== TLR3 agonist versus untreated mouse bone marrow-derived macrophages: lipid species ==

Mouse bone marrow-derived macrophages were stimulated for 48 h with a TLR3 agonist or given only a media change. TLR3 senses double-stranded RNA in endosomes and signals through TRIF, leading mainly to type I interferon production.

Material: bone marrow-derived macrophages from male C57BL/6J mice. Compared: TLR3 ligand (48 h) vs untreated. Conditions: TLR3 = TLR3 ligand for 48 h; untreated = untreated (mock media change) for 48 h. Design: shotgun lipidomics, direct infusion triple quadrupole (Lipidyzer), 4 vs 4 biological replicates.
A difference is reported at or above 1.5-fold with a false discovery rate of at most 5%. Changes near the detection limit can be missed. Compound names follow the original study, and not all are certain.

Of 504 compounds compared, 347 were higher and 18 lower in “TLR3” than in “untreated”.

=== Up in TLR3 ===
CE 20:1: 51×, 4/4 agree; CE 20:2: 43×, 4/4 agree; CE 22:1: 38×, 4/4 agree; CE 14:0: 38×, 4/4 agree; TG 22:6_33:1: 37×, 4/4 agree; CE 18:0: 35×, 4/4 agree; CE 18:1: 34×, 4/4 agree; TG 22:6_36:1: 33×, 4/4 agree; TG 18:1_30:0: 33×, 4/4 agree; TG 22:6_34:0: 33×, 4/4 agree; TG 14:0_32:0: 32×, 4/4 agree; TG 18:0_40:7: 32×, 4/4 agree; TG 14:0_34:1: 32×, 4/4 agree; TG 14:0_34:0: 31×, 4/4 agree; TG 22:6_32:0: 31×, 4/4 agree; CE 22:2: 31×, 4/4 agree; TG 16:0_30:0: 31×, 4/4 agree; TG 18:0_30:0: 31×, 4/4 agree; TG 14:0_36:2: 30×, 4/4 agree; TG 16:0_40:5: 30×, 4/4 agree.
TG 14:0_32:1: 30×, 4/4 agree; TG 22:4_32:0: 29×, 4/4 agree; TG 22:5_36:1: 29×, 4/4 agree; TG 16:0_40:6: 29×, 4/4 agree; TG 18:0_40:6: 29×, 4/4 agree; TG 14:0_36:1: 29×, 4/4 agree; TG 20:1_32:1: 28×, 4/4 agree; TG 20:4_32:0: 28×, 4/4 agree; TG 22:4_34:0: 28×, 4/4 agree; TG 18:0_38:6: 28×, 4/4 agree; TG 22:5_32:0: 28×, 4/4 agree; TG 22:4_34:1: 28×, 4/4 agree; TG 18:1_40:1: 27×, 4/4 agree; TG 16:0_40:1: 27×, 4/4 agree; TG 22:5_34:0: 27×, 4/4 agree; TG 22:6_32:1: 27×, 4/4 agree; TG 20:1_30:0: 27×, 4/4 agree; TG 18:1_40:2: 26×, 4/4 agree; TG 16:0_38:6: 26×, 4/4 agree; TG 22:6_34:1: 26×, 4/4 agree.
TG 18:1_31:0: 26×, 4/4 agree; TG 16:0_40:4: 26×, 4/4 agree; TG 18:1_40:5: 26×, 4/4 agree; TG 18:1_40:4: 26×, 4/4 agree; TG 22:5_34:1: 25×, 4/4 agree; TG 14:0_36:0: 25×, 4/4 agree; TG 14:0_35:1: 25×, 4/4 agree; CE 22:5: 25×, 4/4 agree; TG 18:0_38:5: 24×, 4/4 agree; TG 16:0_36:3: 24×, 4/4 agree; TG 18:2_34:1: 24×, 4/4 agree; TG 18:1_36:3: 24×, 4/4 agree; TG 16:0_33:1: 24×, 4/4 agree; TG 16:0_40:2: 24×, 4/4 agree; TG 18:1_33:0: 24×, 4/4 agree; TG 20:3_32:0: 24×, 4/4 agree; TG 16:0_38:5: 24×, 4/4 agree; TG 18:0_33:1: 24×, 4/4 agree; TG 16:0_38:3: 23×, 4/4 agree; TG 14:0_34:2: 23×, 4/4 agree.
TG 20:1_32:0: 23×, 4/4 agree; TG 18:0_36:3: 23×, 4/4 agree; TG 16:0_38:4: 23×, 4/4 agree; TG 18:1_30:1: 23×, 4/4 agree; TG 16:0_38:0: 23×, 4/4 agree; TG 16:0_33:0: 23×, 4/4 agree; TG 18:1_31:1: 23×, 4/4 agree; TG 16:0_36:4: 23×, 4/4 agree; TG 18:2_32:0: 23×, 4/4 agree; TG 16:0_33:2: 23×, 4/4 agree; TG 20:2_32:0: 23×, 4/4 agree; TG 18:1_40:6: 23×, 4/4 agree; TG 16:0_40:3: 23×, 4/4 agree; TG 20:0_34:1: 23×, 4/4 agree; TG 18:0_31:0: 23×, 4/4 agree; TG 16:0_31:0: 22×, 4/4 agree; TG 18:2_34:0: 22×, 4/4 agree; TG 16:0_38:1: 22×, 4/4 agree; TG 16:0_40:7: 22×, 4/4 agree; TG 18:1_38:6: 22×, 4/4 agree.
TG 18:1_38:5: 22×, 4/4 agree; TG 16:0_32:2: 22×, 4/4 agree; TG 18:1_38:0: 22×, 4/4 agree; CE 20:0: 22×, 4/4 agree; TG 16:0_35:1: 22×, 4/4 agree; TG 18:1_32:1: 22×, 4/4 agree; TG 18:1_35:0: 22×, 4/4 agree; TG 16:0_32:1: 21×, 4/4 agree; TG 16:0_35:0: 21×, 4/4 agree; TG 20:2_34:1: 21×, 4/4 agree; TG 18:0_33:0: 21×, 4/4 agree; CE 17:0: 21×, 4/4 agree; TG 20:4_32:1: 21×, 4/4 agree; TG 18:2_36:1: 21×, 4/4 agree; CE 20:3: 21×, 4/4 agree; TG 16:0_37:4: 21×, 4/4 agree; TG 18:1_37:1: 21×, 4/4 agree; TG 20:4_34:1: 20×, 4/4 agree; TG 15:0_36:2: 20×, 4/4 agree; TG 22:5_32:1: 20×, 4/4 agree.
TG 18:2_36:2: 20×, 4/4 agree; TG 22:6_36:2: 20×, 4/4 agree; TG 16:0_38:2: 20×, 4/4 agree; TG 18:1_38:4: 20×, 4/4 agree; TG 20:3_34:1: 20×, 4/4 agree; TG 16:0_36:7: 20×, 4/4 agree; TG 18:0_32:1: 20×, 4/4 agree; TG 20:1_36:1: 20×, 4/4 agree; TG 18:1_40:7: 20×, 4/4 agree; TG 18:0_38:4: 20×, 4/4 agree; CE 15:0: 19×, 4/4 agree; TG 16:0_37:1: 19×, 4/4 agree; TG 18:1_33:1: 19×, 4/4 agree; TG 18:0_35:1: 19×, 4/4 agree; TG 18:1_38:3: 19×, 4/4 agree; CE 22:6: 19×, 4/4 agree; TG 20:2_34:0: 19×, 4/4 agree; TG 22:5_36:2: 19×, 4/4 agree; TG 20:1_34:1: 19×, 4/4 agree; TG 20:2_36:2: 19×, 4/4 agree.
TG 15:0_34:1: 19×, 4/4 agree; TG 18:1_37:2: 19×, 4/4 agree; TG 20:1_34:2: 19×, 4/4 agree; TG 18:0_34:2: 18×, 4/4 agree; TG 18:1_36:4: 18×, 4/4 agree; TG 20:4_34:0: 18×, 4/4 agree; TG 16:0_32:0: 18×, 4/4 agree; TG 20:1_34:0: 18×, 4/4 agree; TG 18:1_32:2: 18×, 4/4 agree; CE 22:4: 18×, 4/4 agree; TG 16:0_37:2: 18×, 4/4 agree; TG 16:0_34:2: 18×, 4/4 agree; TG 20:1_36:2: 18×, 4/4 agree; TG 18:2_36:0: 18×, 4/4 agree; TG 18:0_36:4: 18×, 4/4 agree; TG 20:2_36:1: 18×, 4/4 agree; TG 20:4_36:1: 18×, 4/4 agree; TG 18:1_32:0: 18×, 4/4 agree; TG 18:0_38:2: 17×, 4/4 agree; TG 20:0_36:2: 17×, 4/4 agree.
TG 16:0_34:3: 17×, 4/4 agree; TG 15:0_36:1: 17×, 4/4 agree; TG 16:0_36:2: 17×, 4/4 agree; TG 18:1_34:2: 17×, 4/4 agree; TG 18:1_34:3: 17×, 4/4 agree; TG 18:1_29:0: 17×, 4/4 agree; TG 16:0_36:1: 17×, 4/4 agree; TG 22:5_34:2: 17×, 4/4 agree; TG 18:0_32:0: 17×, 4/4 agree; TG 18:0_38:3: 17×, 4/4 agree; TG 18:1_37:4: 16×, 4/4 agree; TG 18:1_36:1: 16×, 4/4 agree; TG 18:1_36:2: 16×, 4/4 agree; TG 20:4_36:2: 16×, 4/4 agree; TG 18:1_37:3: 16×, 4/4 agree; TG 18:0_36:2: 16×, 4/4 agree; TG 18:0_34:3: 16×, 4/4 agree; TG 16:0_34:1: 16×, 4/4 agree; TG 16:1_32:0: 16×, 4/4 agree; TG 18:0_34:1: 16×, 4/4 agree.
TG 18:1_34:1: 16×, 4/4 agree; TG 18:1_38:2: 16×, 4/4 agree; TG 16:0_35:2: 16×, 4/4 agree; TG 16:0_34:0: 16×, 4/4 agree; TG 17:0_34:0: 16×, 4/4 agree; TG 16:1_38:5: 16×, 4/4 agree; TG 16:1_30:0: 15×, 4/4 agree; TG 16:0_37:3: 15×, 4/4 agree; TG 17:0_36:1: 15×, 4/4 agree; CE 16:0: 15×, 4/4 agree; TG 18:1_34:0: 15×, 4/4 agree; TG 20:3_36:2: 15×, 4/4 agree; TG 18:1_35:1: 15×, 4/4 agree; TG 15:0_34:0: 15×, 4/4 agree; TG 16:0_36:0: 15×, 4/4 agree; TG 16:1_35:1: 15×, 4/4 agree; TG 22:4_36:2: 15×, 4/4 agree; TG 16:1_36:1: 15×, 4/4 agree; TG 16:1_36:3: 15×, 4/4 agree; TG 16:1_36:2: 15×, 4/4 agree.
TG 18:0_36:1: 15×, 4/4 agree; TG 20:3_34:0: 15×, 4/4 agree; TG 16:1_38:4: 15×, 4/4 agree; TG 18:0_34:0: 14×, 4/4 agree; TG 20:3_36:1: 14×, 4/4 agree; TG 16:1_34:1: 14×, 4/4 agree; CE 24:1: 14×, 4/4 agree; TG 18:1_36:0: 14×, 4/4 agree; TG 15:0_32:0: 14×, 4/4 agree; TG 18:0_36:0: 14×, 4/4 agree; TG 16:1_32:1: 14×, 4/4 agree; TG 16:1_38:2: 14×, 4/4 agree; CE 20:5: 13×, 4/4 agree; TG 20:4_36:0: 13×, 4/4 agree; TG 16:1_35:2: 13×, 4/4 agree; TG 17:0_34:1: 13×, 4/4 agree; TG 17:0_32:0: 13×, 4/4 agree; TG 17:0_36:2: 13×, 4/4 agree; TG 20:4_38:2: 13×, 4/4 agree; TG 16:1_34:2: 13×, 4/4 agree.
TG 16:1_34:0: 13×, 4/4 agree; TG 20:4_38:3: 12×, 4/4 agree; DG 20:0_20:0: 12×, 4/4 agree; TG 16:1_33:0: 12×, 4/4 agree; TG 16:1_36:0: 11×, 4/4 agree; CE 16:1: 11×, 4/4 agree; TG 20:4_34:2: 11×, 4/4 agree; CE 24:0: 11×, 4/4 agree; CE 18:2: 11×, 4/4 agree; TG 16:1_33:1: 11×, 4/4 agree; TG 20:4_38:4: 10×, 4/4 agree; TG 17:0_32:1: 10×, 4/4 agree; TG 14:1_34:1: 9.6×, 4/4 agree; CE 20:4: 8.7×, 4/4 agree; TG 20:4_38:5: 8.1×, 4/4 agree; TG 22:5_38:5: 6.9×, 4/4 agree; TG 16:1_31:0: 6.6×, 4/4 agree; TG 12:0_34:1: 6.2×, 4/4 agree; TG 17:0_30:0: 4.9×, 4/4 agree; DG 14:0_18:1: 4.7×, 4/4 agree.
DG 18:1_22:6: 4.6×, 4/4 agree; CE 18:3: 4.4×, 4/4 agree; TG 14:1_36:1: 4.2×, 4/4 agree; TG 22:5_36:4: 4.2×, 4/4 agree; DG 18:0_22:6: 4.1×, 4/4 agree; DG 18:1_22:5: 4×, 2/2 agree; DG 14:0_16:0: 4×, 4/4 agree; DG 18:1_20:1: 4×, 4/4 agree; DG 16:0_22:5: 3.8×, 2/2 agree; TG 20:5_36:1: 3.7×, 4/4 agree; TG 12:0_36:1: 3.7×, 4/4 agree; PC 16:0/22:4: 3.7×, 4/4 agree; DG 16:0_18:0: 3.7×, 4/4 agree; DG 16:0_22:6: 3.6×, 4/4 agree; PC 18:0/20:0: 3.5×, 4/4 agree; PC 16:0/20:1: 3.3×, 4/4 agree; DG 18:0_18:1: 3.3×, 4/4 agree; PC 14:0/20:4: 3.3×, 4/4 agree; DG 16:1_18:0: 3.2×, 3/3 agree; DG 16:0_18:1: 3.1×, 4/4 agree.
PC 14:0/18:2: 3.1×, 4/4 agree; PC 20:0/18:1: 3.1×, 4/4 agree; TG 18:2_35:2: 3×, 4/4 agree; PC 15:0/18:1: 3×, 4/4 agree; Cer 18:1;O2/24:1: 2.9×, 4/4 agree; DG 16:0_16:0: 2.9×, 4/4 agree; PC 14:0/18:1: 2.9×, 4/4 agree; PC 16:0/22:5: 2.8×, 4/4 agree; PC 18:0/22:4: 2.8×, 4/4 agree; PE 18:0/22:4: 2.8×, 4/4 agree; Cer 18:1;O2/26:1: 2.7×, 4/4 agree; PE P-18:0/22:6: 2.7×, 4/4 agree; PC 18:0/14:0: 2.7×, 4/4 agree; PC 17:0/18:1: 2.6×, 4/4 agree; PE O-18:0/22:6: 2.6×, 4/4 agree; PC 14:0/20:3: 2.6×, 4/4 agree; PC 16:0/22:6: 2.5×, 4/4 agree; PC 18:1/20:1: 2.5×, 4/4 agree; PC 18:1/22:4: 2.5×, 4/4 agree; TG 20:4_36:4: 2.5×, 4/4 agree.
Cer 18:0;O2/24:1: 2.5×, 4/4 agree; PE 18:0/22:6: 2.4×, 4/4 agree; PC 18:2/20:1: 2.4×, 4/4 agree; Cer 18:1;O2/24:0: 2.4×, 4/4 agree; Cer 18:0;O2/24:0: 2.3×, 4/4 agree; DG 16:0_20:4: 2.3×, 4/4 agree; Cer 18:1;O2/22:0: 2.3×, 4/4 agree; DG 16:0_18:2: 2.3×, 4/4 agree; DG 16:0_20:3: 2.3×, 2/2 agree; PC 18:0/22:6: 2.3×, 4/4 agree; PC 18:0/18:2: 2.2×, 4/4 agree; PC 18:0/22:5: 2.2×, 4/4 agree; Hex2Cer 16:0: 2.2×, 4/4 agree; TG 12:0_36:2: 2.2×, 4/4 agree; PE O-18:0/22:4: 2.2×, 4/4 agree; Cer 18:1;O2/16:0: 2.2×, 4/4 agree; PC 17:0/20:4: 2.2×, 4/4 agree; PC 16:0/18:2: 2.2×, 4/4 agree; PC 14:0/14:0: 2.1×, 4/4 agree; Cer 18:0;O2/22:0: 2.1×, 4/4 agree.
PE P-16:0/22:6: 2.1×, 4/4 agree; Cer 18:1;O2/22:1: 2.1×, 4/4 agree; PE 18:0/18:0: 2.1×, 4/4 agree; PC 16:0/18:1: 2.1×, 4/4 agree; DG 18:1_18:1: 2.1×, 4/4 agree; DG 18:1_18:2: 2.1×, 4/4 agree; DG 16:1_18:1: 2.1×, 4/4 agree; PC 16:0/20:4: 2.1×, 4/4 agree; Hex2Cer 24:1: 2.1×, 4/4 agree; Cer 18:0;O2/16:0: 2.1×, 4/4 agree; PE P-18:0/22:4: 2×, 4/4 agree; DG 18:0_18:2: 2×, 4/4 agree; PE O-18:0/18:0: 2×, 4/4 agree; HexCer with a 24:1 acyl chain: 2×, 4/4 agree; PC 18:0/18:1: 2×, 4/4 agree; PE 17:0/20:4: 2×, 4/4 agree; PE 16:0/22:4: 1.9×, 4/4 agree; PE O-16:0/22:6: 1.9×, 4/4 agree; PC 18:1/22:5: 1.9×, 4/4 agree; PC 18:0/20:4: 1.9×, 4/4 agree.
Cer 18:1;O2/18:0: 1.9×, 4/4 agree; PC 16:0/20:2: 1.9×, 4/4 agree; DG 16:0_16:1: 1.9×, 4/4 agree; PC 18:0/18:0: 1.8×, 4/4 agree; PC 18:1/22:6: 1.8×, 4/4 agree; TG 12:0_36:4: 1.8×, 4/4 agree; Cer 18:1;O2/20:0: 1.8×, 4/4 agree; PC 18:1/20:4: 1.8×, 4/4 agree; PC 18:1/18:2: 1.8×, 4/4 agree; PE 18:2/22:6: 1.8×, 4/4 agree; PC 16:0/20:3: 1.8×, 4/4 agree; PE 18:0/20:1: 1.8×, 4/4 agree; PC 16:0/18:0: 1.8×, 4/4 agree; PE 18:2/22:4: 1.7×, 4/4 agree; TG 12:0_24:0: 1.7×, 3/3 agree; PE 18:0/18:2: 1.7×, 4/4 agree; PC 18:0/16:1: 1.7×, 4/4 agree; PE O-18:0/20:4: 1.7×, 4/4 agree; DG 18:1_22:4: 1.7×, 4/4 agree; PE 18:0/18:1: 1.7×, 4/4 agree.
TG 20:5_34:2: 1.7×, 4/4 agree; PC 18:0/20:1: 1.7×, 4/4 agree; PC 18:1/18:1: 1.6×, 4/4 agree; DG 18:1_20:2: 1.6×, 4/4 agree; PE 17:0/18:1: 1.6×, 4/4 agree; FA 14:1: 1.6×, 4/4 agree; HexCer with a 24:0 acyl chain: 1.6×, 4/4 agree; HexCer with a 22:0 acyl chain: 1.6×, 4/4 agree; HexCer 18:1;O2/16:0: 1.6×, 4/4 agree; PE O-18:0/20:1: 1.6×, 4/4 agree; PE P-18:1/22:6: 1.6×, 4/4 agree; PE 16:0/22:6: 1.6×, 4/4 agree; FA 20:5: 1.6×, 4/4 agree; PE 14:0/20:4: 1.6×, 2/2 agree; PC 16:0/20:5: 1.6×, 4/4 agree; PE 14:0/18:1: 1.5×, 4/4 agree; DG 18:1_20:4: 1.5×, 4/4 agree; PC 17:0/16:1: 1.5×, 4/4 agree; PE P-18:0/20:4: 1.5×, 4/4 agree; FA 22:1: 1.5×, 4/4 agree.
LPC 18:2: 1.5×, 4/4 agree; FA 18:4: 1.5×, 4/4 agree; PC 18:0/20:3: 1.5×, 4/4 agree; FA 20:1: 1.5×, 4/4 agree; PE O-18:0/18:1: 1.5×, 4/4 agree; TG 20:5_36:2: 1.5×, 4/4 agree; PE 18:0/17:0: 1.5×, 4/4 agree.

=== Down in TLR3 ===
PE P-16:0/16:0: 3.6×, 4/4 agree; PE P-18:1/16:0: 2.7×, 4/4 agree; PE P-18:1/16:1: 2.2×, 4/4 agree; PE P-16:0/18:3: 2.1×, 4/4 agree; PE P-18:0/16:0: 2.1×, 4/4 agree; PE O-16:0/16:0: 2×, 2/2 agree; PE 18:1/20:2: 2×, 4/4 agree; LPE 16:0: 1.7×, 4/4 agree; PE O-18:0/16:0: 1.7×, 4/4 agree; PE P-16:0/22:2: 1.7×, 4/4 agree; LPE 16:1: 1.7×, 4/4 agree; PE P-18:1/20:2: 1.6×, 4/4 agree; PE 18:1/18:1: 1.6×, 4/4 agree; PE P-16:0/16:1: 1.6×, 4/4 agree; PE P-18:1/18:0: 1.6×, 4/4 agree; PE P-16:0/18:2: 1.5×, 4/4 agree; PE P-18:1/22:2: 1.5×, 4/4 agree.

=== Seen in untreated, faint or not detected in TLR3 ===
PE O-16:0/16:1: 4/4 replicates.

Cholesteryl esters rise roughly 30- to 50-fold and many triacylglycerols about 15- to 37-fold. The triacylglycerols include both saturated short-chain species and ones carrying docosahexaenoate. Several PE plasmalogen and ether PE species with 16:0 chains fall about two- to fourfold.